# Bacteroides thetaiotaomicron Putative alpha-1,2-mannosidase (BT_1878) [Q8A6K3]

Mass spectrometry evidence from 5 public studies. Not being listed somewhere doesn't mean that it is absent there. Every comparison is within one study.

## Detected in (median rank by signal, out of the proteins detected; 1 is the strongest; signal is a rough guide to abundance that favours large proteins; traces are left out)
• cultured cells | no. 1100 of 1900 (4 studies, 500 to 1300)
• cultured cells (Bacteroides thetaiotaomicron with Agathobacter rectalis) | no. 1300 of 2000 (1 study)

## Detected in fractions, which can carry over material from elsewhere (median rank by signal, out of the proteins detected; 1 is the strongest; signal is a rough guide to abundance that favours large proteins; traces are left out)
• cultured cells, membranes | no. 730 of 3200 (1 study)

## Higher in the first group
• rokA (glucokinase) deletion vs wild type [whole cells of Bacteroides thetaiotaomicron VPI-5482]: 1.6-fold (n=5)
• rokA deletion in ppGpp0 background vs ppGpp0 alone [whole cells of Bacteroides thetaiotaomicron VPI-5482]: 1.8-fold (n=6)